**Mus musculus Poly [ADP-ribose] polymerase tankyrase-1 (Tnks)**

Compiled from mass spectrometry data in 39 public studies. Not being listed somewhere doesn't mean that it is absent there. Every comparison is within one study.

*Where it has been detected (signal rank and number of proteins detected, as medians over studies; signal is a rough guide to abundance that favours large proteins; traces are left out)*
  quadriceps muscle; no. 480 of 3100 (1 study)
  ovary; no. 1100 of 7900 (1 study)
  cardiac outflow tract; no. 1100 of 6200 (1 study)
  femur; no. 2400 of 6200 (1 study)
  forearm bone; no. 2500 of 6400 (1 study)
  pelvis; no. 2400 of 6100 (1 study)
  spinal cord; no. 2500 of 5200 (2 studies, 470 to 4600)
  blood progenitor cells; no. 3200 of 8300 (1 study)
  small intestine; no. 3200 of 6900 (1 study)
  brain; no. 4000 of 9400 (3 studies, 4000 to 4500)
  immortalized bone marrow-derived macrophages; no. 3300 of 5100 (1 study)
  calvaria; no. 3200 of 4600 (1 study)
  embryonic fibroblasts; no. 3600 of 5500 (3 studies, 1800 to 5100)
  bone marrow inflammatory monocytes; no. 4000 of 6700 (1 study)
  striatum; no. 4700 of 8800 (1 study)
  MIN6 cells; no. 4700 of 8300 (1 study)
  cortical neurons; no. 4800 of 8600 (1 study)
  embryonic stem cells; no. 4600 of 7200 (3 studies, 3100 to 4600)
  primary neurons; no. 5300 of 9200 (1 study)
  ML-1 cells; no. 4700 of 7000 (1 study)
  Hepa 1-6 cells; no. 5000 of 7800 (1 study)
  embryo head; no. 4900 of 7400 (1 study)
  liver; no. 5900 of 11000 (1 study)
  thalamus; no. 5500 of 8800 (1 study)
  kidney; no. 6200 of 11000 (1 study)
  IMG microglial cells; no. 5600 of 8300 (1 study)
  kidney glomerulus; no. 5800 of 8800 (1 study)
  cerebral cortex; no. 5800 of 8600 (1 study)
  glomeruli; no. 6800 of 9700 (1 study)

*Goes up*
  primary CD4+ T cells from mice transduced with an empty vector; CD3/CD28 activation for 48 h vs non-stimulated, empty vector: quantified only in Control 48 h (n=4)
  mouse EPP2 pancreatic cancer cells with doxycycline-induced Cas9; Ctu1 knockout vs control, both with 50 nM rapamycin: 1.8× (n=5)
  mouse EPP2 pancreatic cancer cells with doxycycline-induced Cas9; Elp3 knockout vs control, both with 50 nM rapamycin: 1.9× (n=5)
  mouse Hepa1-6 hepatoma cells; 6-AN/Cys@ZIF-8 (24 h) vs untreated: 1.6× (n=4)
  quiescent primary lung fibroblasts from mice, grown to confluence in culture; 450 mOsm/l medium vs 350 mOsm/l control, both at 37 °C: 1.5× (n=2)
  quiescent primary lung fibroblasts from mice, grown to confluence in culture; 32 °C vs 37 °C, both in 350 mOsm/l medium: 1.5× (n=2)
  mouse MH22a hepatoma cells; tirapazamine-resistant subline (kept in 5 µM tirapazamine) vs parental line: 1.6× (n=3)
  RAW264.7-Dox-Cas9 mouse macrophage cells with Cas9 induced by doxycycline; Psmb7 knockout vs ROSA control knockout, untreated: 1.7× (n=3)
  RAW264.7-Dox-Cas9 mouse macrophage cells with Cas9 induced by doxycycline; Psmb7 knockout vs ROSA control knockout, both stimulated with LPS: 1.6× (n=3)

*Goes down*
  splenic follicular B cells from mice, sorted and activated in culture with anti-IgM and IL-4 for 24 h; Myc knockout vs control: 2.2× (n=3)
  mouse embryonic fibroblasts with non-phosphorylatable eIF2α (S51A, A/A); 200 nM halofuginone (5 h) vs untreated, in eIF2α A/A cells: 1.5× (n=2)
  mouse oocytes and preimplantation embryos; late 2-cell embryo vs late 1-cell embryo: 5.6× (n=3)